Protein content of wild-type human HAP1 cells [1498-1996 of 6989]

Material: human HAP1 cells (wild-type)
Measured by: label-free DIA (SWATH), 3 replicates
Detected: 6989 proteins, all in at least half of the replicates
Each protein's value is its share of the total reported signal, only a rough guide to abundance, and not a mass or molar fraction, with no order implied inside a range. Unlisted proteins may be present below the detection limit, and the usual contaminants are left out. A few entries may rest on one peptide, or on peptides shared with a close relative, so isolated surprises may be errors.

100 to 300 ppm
ACOT13 Acyl-coenzyme A thioesterase 13
ACOX1 Peroxisomal acyl-coenzyme A oxidase 1
ACTG2 Actin, gamma-enteric smooth muscle
ADA Adenosine deaminase
AFG2A ATPase family gene 2 protein homolog A
AGPS Alkyldihydroxyacetonephosphate synthase, peroxisomal
AIP AH receptor-interacting protein
ALDH7A1 Alpha-aminoadipic semialdehyde dehydrogenase
APIP Methylthioribulose-1-phosphate dehydratase
ARMT1 Damage-control phosphatase ARMT1
ATP6V1B2 V-type proton ATPase subunit B, brain isoform
BCAS2 Pre-mRNA-splicing factor SPF27
BLM RecQ-like DNA helicase BLM
BLVRB Flavin reductase (NADPH)
BST2 Bone marrow stromal antigen 2
CARM1 Histone-arginine methyltransferase CARM1
CD2AP CD2-associated protein
CDC42BPB Serine/threonine-protein kinase MRCK beta
CDK11B Cyclin-dependent kinase 11B
CDK2 Cyclin-dependent kinase 2
CNP 2',3'-cyclic-nucleotide 3'-phosphodiesterase
CPT2 Carnitine O-palmitoyltransferase 2, mitochondrial
CRYZ Quinone oxidoreductase
CSTF2 Cleavage stimulation factor subunit 2
CSTF3 Cleavage stimulation factor subunit 3
DARS2 Aspartate--tRNA ligase, mitochondrial
DBN1 Drebrin
DCTN1 Dynactin subunit 1
DDX50 ATP-dependent RNA helicase DDX50
DDX54 ATP-dependent RNA helicase DDX54
DFFA DNA fragmentation factor subunit alpha
DIS3 Exosome complex exonuclease RRP44
DNAJB6 DnaJ homolog subfamily B member 6
DNM3 Dynamin-3
DOCK7 Dedicator of cytokinesis protein 7
DPM1 Dolichol-phosphate mannosyltransferase subunit 1
DYNC1LI2 Cytoplasmic dynein 1 light intermediate chain 2
ECPAS Proteasome adapter and scaffold protein ECM29
EDC4 Enhancer of mRNA-decapping protein 4
EFNB1 Ephrin-B1
EHD4 EH domain-containing protein 4
EIF4A2 Eukaryotic initiation factor 4A-II
EPHX1 Epoxide hydrolase 1
ERLIN2 Erlin-2
ESYT1 Extended synaptotagmin-1
EXOSC2 Exosome complex component RRP4
EXOSC5 Exosome complex component RRP46
FAM98A Protein FAM98A
FTH1 Ferritin heavy chain
GCLM Glutamate--cysteine ligase regulatory subunit
GLG1 Golgi apparatus protein 1
GNS N-acetylglucosamine-6-sulfatase
GRHPR Glyoxylate reductase/hydroxypyruvate reductase
H1-10 Histone H1.10
HDGFL2 Hepatoma-derived growth factor-related protein 2
HGH1 Protein HGH1 homolog
HLA-C HLA class I histocompatibility antigen, C alpha chain
ISYNA1 Inositol-3-phosphate synthase 1
ITGAE Integrin alpha-E
KIF13B Kinesin-like protein KIF13B
KPNA1 Importin subunit alpha-5
KPNA4 Importin subunit alpha-3
LARP4B La-related protein 4B
LTN1 E3 ubiquitin-protein ligase listerin
MAPK14 Mitogen-activated protein kinase 14
MCMBP Mini-chromosome maintenance complex-binding protein
MDC1 Mediator of DNA damage checkpoint protein 1
METAP1 Methionine aminopeptidase 1
MLEC Malectin
MOV10 Helicase MOV-10
MRPL46 Large ribosomal subunit protein mL46
MRPS2 Small ribosomal subunit protein uS2m
MRPS9 Small ribosomal subunit protein uS9m
MTO1 5-taurinomethyluridine-[tRNA] synthase subunit MTO1, mitochondrial
MYL6 Myosin light polypeptide 6
NANS N-acetylneuraminate-9-phosphate synthase
NCSTN Nicastrin
NDUFA10 NADH dehydrogenase [ubiquinone] 1 alpha subcomplex subunit 10, mitochondrial
NDUFS7 NADH dehydrogenase [ubiquinone] iron-sulfur protein 7, mitochondrial
NDUFV2 NADH dehydrogenase [ubiquinone] flavoprotein 2, mitochondrial
NOL6 Nucleolar protein 6
NSF Vesicle-fusing ATPase
NUP54 Nucleoporin p54
NUP62 Nuclear pore glycoprotein p62
NUP88 Nuclear pore complex protein Nup88
OGFOD1 Prolyl 3-hydroxylase OGFOD1
OTX2 Homeobox protein OTX2
P4HA1 Prolyl 4-hydroxylase subunit alpha-1
PDCD11 Protein RRP5 homolog
PDE12 2',5'-phosphodiesterase 12
PDF Peptide deformylase, mitochondrial
PHF5A PHD finger-like domain-containing protein 5A
PLA2G4A Cytosolic phospholipase A2
PLCH1 1-phosphatidylinositol 4,5-bisphosphate phosphodiesterase eta-1
PLOD3 Multifunctional procollagen lysine hydroxylase and glycosyltransferase LH3
PMM2 Phosphomannomutase 2
POU5F1 POU domain, class 5, transcription factor 1
PPIF Peptidyl-prolyl cis-trans isomerase F, mitochondrial
PPP1CB Serine/threonine-protein phosphatase PP1-beta catalytic subunit
PPP1R12A Protein phosphatase 1 regulatory subunit 12A
PPT1 Palmitoyl-protein thioesterase 1
PRIM1 DNA primase small subunit
PRKAR1A cAMP-dependent protein kinase type I-alpha regulatory subunit
PRPF3 U4/U6 small nuclear ribonucleoprotein Prp3
PSMF1 Proteasome inhibitor PI31 subunit
PTGR1 Prostaglandin reductase 1
PUM3 Pumilio homolog 3
QDPR Dihydropteridine reductase
RAB11FIP1 Rab11 family-interacting protein 1
RAB8B Ras-related protein Rab-8B
RAD21 Double-strand-break repair protein rad21 homolog
RBP1 Retinol-binding protein 1
RDH11 Retinol dehydrogenase 11
RFC2 Replication factor C subunit 2
RHEB GTP-binding protein Rheb
RNMT mRNA cap guanine-N(7) methyltransferase
RRAS Ras-related protein R-Ras
RSU1 Ras suppressor protein 1
RTL8B Retrotransposon Gag-like protein 8B
SAR1B Small COPII coat GTPase SAR1B
SEC62 Translocation protein SEC62
SETD3 Actin-histidine N-methyltransferase
SF3B4 Splicing factor 3B subunit 4
SH3PXD2B SH3 and PX domain-containing protein 2B
SMARCB1 SWI/SNF-related matrix-associated actin-dependent regulator of chromatin subfamily B member 1
SNX12 Sorting nexin-12
SNX3 Sorting nexin-3
SRPRA Signal recognition particle receptor subunit alpha
SRSF5 Serine/arginine-rich splicing factor 5
SSR3 Translocon-associated protein subunit gamma
STAG2 Cohesin subunit SA-2
SUCLG2 Succinate--CoA ligase [GDP-forming] subunit beta, mitochondrial
TCOF1 Treacle protein
THOC2 THO complex subunit 2
THUMPD1 THUMP domain-containing protein 1
TIPRL TIP41-like protein
TRA2A Transformer-2 protein homolog alpha
TWF2 Twinfilin-2
UBA5 Ubiquitin-like modifier-activating enzyme 5
UBA6 Ubiquitin-like modifier-activating enzyme 6
UBE2O (E3-independent) E2 ubiquitin-conjugating enzyme
UBE2T Ubiquitin-conjugating enzyme E2 T
UBE2V1 Ubiquitin-conjugating enzyme E2 variant 1
UBLCP1 Ubiquitin-like domain-containing CTD phosphatase 1
UQCR10 Cytochrome b-c1 complex subunit 9
USP11 Ubiquitin carboxyl-terminal hydrolase 11
USP39 Ubiquitin carboxyl-terminal hydrolase 39
UTP4 U3 small nucleolar RNA-associated protein 4 homolog
WBP11 WW domain-binding protein 11
WDR82 WD repeat-containing protein 82

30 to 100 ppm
AATF Protein AATF
ABCD3 ATP-binding cassette sub-family D member 3
ABI1 Abl interactor 1
ACAD9 Complex I assembly factor ACAD9, mitochondrial
ACSL3 Fatty acid CoA ligase Acsl3
ADD1 Alpha-adducin
AGL Glycogen debranching enzyme
AK4 Adenylate kinase 4, mitochondrial
AKR1A1 Aldo-keto reductase family 1 member A1
ALKBH5 RNA demethylase ALKBH5
ALPL Alkaline phosphatase, tissue-nonspecific isozyme
ALYREF THO complex subunit 4
AMPD2 AMP deaminase 2
ANXA11 Annexin A11
ANXA4 Annexin A4
AP3D1 AP-3 complex subunit delta-1
AP3M1 AP-3 complex subunit mu-1
ARFIP1 Arfaptin-1
ARID1A AT-rich interactive domain-containing protein 1A
ARL8B ADP-ribosylation factor-like protein 8B
ARPC5 Actin-related protein 2/3 complex subunit 5
ASB15 Ankyrin repeat and SOCS box protein 15
ASF1B Histone chaperone ASF1B
ATAD1 Outer mitochondrial transmembrane helix translocase
ATG3 Ubiquitin-like-conjugating enzyme ATG3
ATL3 Atlastin-3
ATP6AP1 V-type proton ATPase subunit S1
ATP6AP2 Renin receptor
ATP6V1H V-type proton ATPase subunit H
ATR Serine/threonine-protein kinase ATR
AURKA Aurora kinase A
BAZ1A Bromodomain adjacent to zinc finger domain protein 1A
BDH2 Dehydrogenase/reductase SDR family member 6
BIRC6 Dual E2 ubiquitin-conjugating enzyme/E3 ubiquitin-protein ligase BIRC6
BPNT2 Golgi-resident adenosine 3',5'-bisphosphate 3'-phosphatase
BUB1B Mitotic checkpoint serine/threonine-protein kinase BUB1 beta
BUD23 18S rRNA (guanine-N(7))-methyltransferase
CAB39 Calcium-binding protein 39
CABP7 Calcium-binding protein 7
CALU Calumenin
CASP3 Caspase-3
CAST Calpastatin
CBFB Core-binding factor subunit beta
CCDC6 Coiled-coil domain-containing protein 6
CD59 CD59 glycoprotein
CDC20 Cell division cycle protein 20 homolog
CDC73 Parafibromin
CDK6 Cyclin-dependent kinase 6
CEBPZ CCAAT/enhancer-binding protein zeta
CENPV Centromere protein V
CHMP2A Charged multivesicular body protein 2a
CIAO1 Probable cytosolic iron-sulfur protein assembly protein CIAO1
CLINT1 Clathrin interactor 1
CLPP ATP-dependent Clp protease proteolytic subunit, mitochondrial
CLPTM1 Putative lipid scramblase CLPTM1
CMTR1 Cap-specific mRNA (nucleoside-2'-O-)-methyltransferase 1
CNOT1 CCR4-NOT transcription complex subunit 1
COMT Catechol O-methyltransferase
COPS5 COP9 signalosome complex subunit 5
CORO7 Coronin-7
COX7A2 Cytochrome c oxidase subunit 7A2, mitochondrial
CPD Carboxypeptidase D
CPOX Oxygen-dependent coproporphyrinogen-III oxidase, mitochondrial
CPSF1 Cleavage and polyadenylation specificity factor subunit 1
CPSF2 Cleavage and polyadenylation specificity factor subunit 2
CSNK1A1 Casein kinase I isoform alpha
CSNK2A2 Casein kinase II subunit alpha'
CSRP2 Cysteine and glycine-rich protein 2
CTPS2 CTP synthase 2
CTSC Dipeptidyl peptidase 1
CTSZ Cathepsin Z
CUL2 Cullin-2
CWF19L1 CWF19-like protein 1
DAP3 Small ribosomal subunit protein mS29
DCK Deoxycytidine kinase
DCTN3 Dynactin subunit 3
DDI2 Protein DDI1 homolog 2
DDX56 Probable ATP-dependent RNA helicase DDX56
DECR1 2,4-dienoyl-CoA reductase [(3E)-enoyl-CoA-producing], mitochondrial
DENND4C DENN domain-containing protein 4C
DERL1 Derlin-1
DGCR6L Protein DGCR6L
DHX16 Pre-mRNA-splicing factor ATP-dependent RNA helicase DHX16
DHX36 ATP-dependent DNA/RNA helicase DHX36
DIAPH2 Protein diaphanous homolog 2
DIPK2A Divergent protein kinase domain 2A
DLGAP5 Disks large-associated protein 5
DNM1 Dynamin-1
DSG2 Desmoglein-2
DSP Desmoplakin
DTD1 D-aminoacyl-tRNA deacylase 1
EFHD2 EF-hand domain-containing protein D2
EHD1 EH domain-containing protein 1
EIF4H Eukaryotic translation initiation factor 4H
EMC7 Endoplasmic reticulum membrane protein complex subunit 7
ENDOG Endonuclease G, mitochondrial
EXOSC10 Exosome complex component 10
EXOSC7 Exosome complex component RRP42
EXOSC8 Exosome complex component RRP43
EXOSC9 Exosome complex component RRP45
FAF1 FAS-associated factor 1
FAH Fumarylacetoacetase
FAM193A Protein FAM193A
FANCI Fanconi anemia group I protein
FBXO3 F-box only protein 3
FERMT2 Fermitin family homolog 2
FKBP11 Peptidyl-prolyl cis-trans isomerase FKBP11
FKBP9 Peptidyl-prolyl cis-trans isomerase FKBP9
FLII Protein flightless-1 homolog
FLOT1 Flotillin-1
FLOT2 Flotillin-2
FMR1 Fragile X messenger ribonucleoprotein 1
FNTA Protein farnesyltransferase/geranylgeranyltransferase type-1 subunit alpha
FRK Tyrosine-protein kinase FRK
FXR2 RNA-binding protein FXR2
GATAD2B Transcriptional repressor p66-beta
GEMIN5 Gem-associated protein 5
GFUS GDP-L-fucose synthase
GGA2 ADP-ribosylation factor-binding protein GGA2
GHITM Growth hormone-inducible transmembrane protein
GINS4 DNA replication complex GINS protein SLD5
GIPC1 PDZ domain-containing protein GIPC1
GLS Glutaminase kidney isoform, mitochondrial
GLYR1 Cytokine-like nuclear factor N-PAC
GNA11 Guanine nucleotide-binding protein subunit alpha-11
GOLGA3 Golgin subfamily A member 3
GORASP2 Golgi reassembly-stacking protein 2
GPHN Gephyrin
HAUS4 HAUS augmin-like complex subunit 4
HBS1L HBS1-like protein
HECTD1 E3 ubiquitin-protein ligase HECTD1
HLA-G HLA class I histocompatibility antigen, alpha chain G
HM13 Signal peptide peptidase
HMBS Porphobilinogen deaminase
HSD17B11 Estradiol 17-beta-dehydrogenase 11
HSDL2 Hydroxysteroid dehydrogenase-like protein 2
IARS2 Isoleucine--tRNA ligase, mitochondrial
IDH3G Isocitrate dehydrogenase [NAD] subunit gamma, mitochondrial
IGBP1 Immunoglobulin-binding protein 1
IGF2R Cation-independent mannose-6-phosphate receptor
ILVBL 2-hydroxyacyl-CoA lyase 2
IMP3 U3 small nucleolar ribonucleoprotein protein IMP3
IMPA1 Inositol monophosphatase 1
IMPDH1 Inosine-5'-monophosphate dehydrogenase 1
IRF2BP2 Interferon regulatory factor 2-binding protein 2
IRF2BPL Probable E3 ubiquitin-protein ligase IRF2BPL
IRGQ Immunity-related GTPase family Q protein
ISG15 Ubiquitin-like protein ISG15
JAM3 Junctional adhesion molecule C
KDM1A Lysine-specific histone demethylase 1A
KIF16B Kinesin-like protein KIF16B
KIF1B Kinesin-like protein KIF1B
KIF20A Kinesin-like protein KIF20A
KIF22 Kinesin-like protein KIF22
KIF2A Kinesin-like protein KIF2A
KIF4A Chromosome-associated kinesin KIF4A
KRR1 KRR1 small subunit processome component homolog
KTN1 Kinectin
LANCL1 Glutathione S-transferase LANCL1
LARP4 La-related protein 4
LAS1L Ribosomal biogenesis protein LAS1L
LIG1 DNA ligase 1
LIMS1 LIM and senescent cell antigen-like-containing domain protein 1
LIN54 Protein lin-54 homolog
LIN7A Protein lin-7 homolog A
LSM14A Protein LSM14 homolog A
LYAR Cell growth-regulating nucleolar protein
LYPLA2 Acyl-protein thioesterase 2
LZIC Protein LZIC
MAGT1 Dolichyl-diphosphooligosaccharide--protein glycosyltransferase subunit MAGT1
MAK16 Protein MAK16 homolog
MAP3K20 Mitogen-activated protein kinase kinase kinase 20
MAP4K4 Mitogen-activated protein kinase kinase kinase kinase 4
MBNL1 Muscleblind-like protein 1
MCM3AP Germinal-center associated nuclear protein
MED23 Mediator of RNA polymerase II transcription subunit 23
MEMO1 Protein MEMO1
MESD LRP chaperone MESD
MGA MAX gene-associated protein
MPDU1 Mannose-P-dolichol utilization defect 1 protein
MPG DNA-3-methyladenine glycosylase
MRE11 Double-strand break repair protein MRE11
MRPL1 Large ribosomal subunit protein uL1m
MRPL11 Large ribosomal subunit protein uL11m
MRPL15 Large ribosomal subunit protein uL15m
MRPL17 Large ribosomal subunit protein bL17m
MRPL19 Large ribosomal subunit protein bL19m
MRPL23 Large ribosomal subunit protein uL23m
MRPL45 Large ribosomal subunit protein mL45
MRPS22 Small ribosomal subunit protein mS22
MRPS23 Small ribosomal subunit protein mS23
MRPS6 Small ribosomal subunit protein bS6m
MRRF Ribosome-recycling factor, mitochondrial
MSI2 RNA-binding protein Musashi homolog 2
MTMR6 Phosphatidylinositol-3,5-bisphosphate 3-phosphatase MTMR6
NAA25 N-alpha-acetyltransferase 25, NatB auxiliary subunit
NACC1 Nucleus accumbens-associated protein 1
NAE1 NEDD8-activating enzyme E1 regulatory subunit
NCAPH Condensin complex subunit 2
NDUFA6 NADH dehydrogenase [ubiquinone] 1 alpha subcomplex subunit 6
NDUFB3 NADH dehydrogenase [ubiquinone] 1 beta subcomplex subunit 3
NDUFS3 NADH dehydrogenase [ubiquinone] iron-sulfur protein 3, mitochondrial
NLE1 Notchless protein homolog 1
NMD3 60S ribosomal export protein NMD3
NOC3L Nucleolar complex protein 3 homolog
NOMO1 BOS complex subunit NOMO1
NOP14 Nucleolar protein 14
NPC2 NPC intracellular cholesterol transporter 2
NPLOC4 Nuclear protein localization protein 4 homolog
NPTN Neuroplastin
NUDT16L1 Tudor-interacting repair regulator protein
NUP43 Nucleoporin Nup43
NUP58 Nucleoporin p58/p45
OFD1 Centriole and centriolar satellite protein OFD1
OGA Protein O-GlcNAcase
OPA1 Dynamin-like GTPase OPA1, mitochondrial
OSBPL8 Oxysterol-binding protein-related protein 8
OXA1L Mitochondrial inner membrane protein OXA1L
P3H1 Prolyl 3-hydroxylase 1
P4HA2 Prolyl 4-hydroxylase subunit alpha-2
PACSIN2 Protein kinase C and casein kinase substrate in neurons protein 2
PALLD Palladin
PAPSS1 Bifunctional 3'-phosphoadenosine 5'-phosphosulfate synthase 1
PCF11 Pre-mRNA cleavage complex 2 protein Pcf11
PDCD2L Programmed cell death protein 2-like
PDS5A Sister chromatid cohesion protein PDS5 homolog A
PDXK Pyridoxal kinase
PDXP Chronophin
PHKA1 Phosphorylase b kinase regulatory subunit alpha, skeletal muscle isoform
PIN4 Peptidyl-prolyl cis-trans isomerase NIMA-interacting 4
PKN2 Serine/threonine-protein kinase N2
PLIN3 Perilipin-3
PLOD1 Procollagen-lysine,2-oxoglutarate 5-dioxygenase 1
POLA1 DNA polymerase alpha catalytic subunit
POLR1D DNA-directed RNA polymerases I and III subunit RPAC2
POLR1E DNA-directed RNA polymerase I subunit RPA49
POLR2G DNA-directed RNA polymerase II subunit RPB7
PPIL4 Peptidyl-prolyl cis-trans isomerase-like 4
PPP2CA Serine/threonine-protein phosphatase 2A catalytic subunit alpha isoform
PPP2R5D Serine/threonine-protein phosphatase 2A 56 kDa regulatory subunit delta isoform
PPP4C Serine/threonine-protein phosphatase 4 catalytic subunit
PPP6R3 Serine/threonine-protein phosphatase 6 regulatory subunit 3
PRCP Lysosomal Pro-X carboxypeptidase
PRP4K Serine/threonine-protein kinase PRP4 homolog
PRPF38A Pre-mRNA-splicing factor 38A
PSMG2 Proteasome assembly chaperone 2
PTCD3 Small ribosomal subunit protein mS39
PTK2 Focal adhesion kinase 1
PTRH2 Peptidyl-tRNA hydrolase 2, mitochondrial
PUS7 Pseudouridylate synthase 7 homolog
PWP2 Periodic tryptophan protein 2 homolog
QTRT1 Queuine tRNA-ribosyltransferase catalytic subunit 1
RAB5A Ras-related protein Rab-5A
RAB9A Ras-related protein Rab-9A
RABGGTB Geranylgeranyl transferase type-2 subunit beta
RAD50 DNA repair protein RAD50
RAE1 mRNA export factor RAE1
RBM10 RNA-binding protein 10
RBM42 RNA-binding protein 42
RBMXL1 RNA binding motif protein, X-linked-like-1
RER1 Protein RER1
REXO2 Oligoribonuclease, mitochondrial
RHOB Rho-related GTP-binding protein RhoB
RHOT2 Mitochondrial Rho GTPase 2
RIC8A Chaperone Ric-8A
RPL36AL Ribosomal protein eL42-like
RPRD1B Regulation of nuclear pre-mRNA domain-containing protein 1B
RPS6KA3 Ribosomal protein S6 kinase alpha-3
RUNDC1 RUN domain-containing protein 1
S100A10 Protein S100-A10
SAAL1 Protein SAAL1
SAMM50 Sorting and assembly machinery component 50 homolog
SARNP SAP domain-containing ribonucleoprotein
SARS2 Serine--tRNA ligase, mitochondrial
SART1 U4/U6.U5 tri-snRNP-associated protein 1
SCAF8 SR-related and CTD-associated factor 8
SCARB1 Scavenger receptor class B member 1
SCO1 Protein SCO1 homolog, mitochondrial
SEH1L Nucleoporin SEH1
SEPHS1 Selenide, water dikinase 1
SEPTIN8 Septin-8
SERBP1 SERPINE1 mRNA-binding protein 1
SLC16A3 Monocarboxylate transporter 4
SLC25A12 Electrogenic aspartate/glutamate antiporter SLC25A12, mitochondrial
SLC38A5 Sodium-coupled neutral amino acid transporter 5
SLIRP SRA stem-loop-interacting RNA-binding protein, mitochondrial
SLTM SAFB-like transcription modulator
SMAD2 Mothers against decapentaplegic homolog 2
SMARCA1 SWI/SNF-related matrix-associated actin-dependent regulator of chromatin subfamily A member 1
SNAP23 Synaptosomal-associated protein 23
SOAT1 Sterol O-acyltransferase 1
SORBS3 Vinexin
SPART Spartin
SPTBN2 Spectrin beta chain, non-erythrocytic 2
SRP54 Signal recognition particle subunit SRP54
SRP72 Signal recognition particle subunit SRP72
STK24 Serine/threonine-protein kinase 24
STOM Stomatin
SUPT5H Transcription elongation factor SPT5
SUPT6H Transcription elongation factor SPT6
SWAP70 Switch-associated protein 70
TACC3 Transforming acidic coiled-coil-containing protein 3
TIMM23 Mitochondrial import inner membrane translocase subunit Tim23
TLK2 Serine/threonine-protein kinase tousled-like 2
TM9SF4 Transmembrane 9 superfamily member 4
TMCO1 Calcium load-activated calcium channel
TMEM123 Porimin
TMEM126A Transmembrane protein 126A
TMEM167A Protein kish-A
TMEM263 Transmembrane protein 263
TMEM30A Cell cycle control protein 50A
TMX3 Protein disulfide-isomerase TMX3
TRAPPC5 Trafficking protein particle complex subunit 5
TRIM22 E3 ubiquitin-protein ligase TRIM22
TSR1 Pre-rRNA-processing protein TSR1 homolog
UBAP2 Ubiquitin-associated protein 2
UBE2E1 Ubiquitin-conjugating enzyme E2 E1
UBE4B Ubiquitin conjugation factor E4 B
UBL4A Ubiquitin-like protein 4A
UBR4 E3 ubiquitin-protein ligase UBR4
UBXN7 UBX domain-containing protein 7
UCHL3 Ubiquitin carboxyl-terminal hydrolase isozyme L3
UFC1 Ubiquitin-fold modifier-conjugating enzyme 1
UFD1 Ubiquitin recognition factor in ER-associated degradation protein 1
UNC119B Protein unc-119 homolog B
USP15 Ubiquitin carboxyl-terminal hydrolase 15
USP22 Ubiquitin carboxyl-terminal hydrolase 22
UTP14A U3 small nucleolar RNA-associated protein 14 homolog A
UTP15 U3 small nucleolar RNA-associated protein 15 homolog
UTP18 U3 small nucleolar RNA-associated protein 18 homolog
VAMP7 Vesicle-associated membrane protein 7
VAPB Vesicle-associated membrane protein-associated protein B/C
VMA21 Vacuolar ATPase assembly integral membrane protein VMA21
VPS4A Vacuolar protein sorting-associated protein 4A
VPS51 Vacuolar protein sorting-associated protein 51 homolog
WDR36 WD repeat-containing protein 36
WDR5 WD repeat-containing protein 5
WDR6 tRNA (34-2'-O)-methyltransferase regulator WDR6
WDR75 WD repeat-containing protein 75
XPNPEP1 Xaa-Pro aminopeptidase 1
XPO7 Exportin-7
XRCC1 DNA repair protein XRCC1
YARS2 Tyrosine--tRNA ligase, mitochondrial
ZC3H15 Zinc finger CCCH domain-containing protein 15
ZC3HAV1 Zinc finger CCCH-type antiviral protein 1
ZCCHC8 Zinc finger CCHC domain-containing protein 8
ZNF292 Zinc finger protein 292
ZNF598 E3 ubiquitin-protein ligase ZNF598
ZW10 Centromere/kinetochore protein zw10 homolog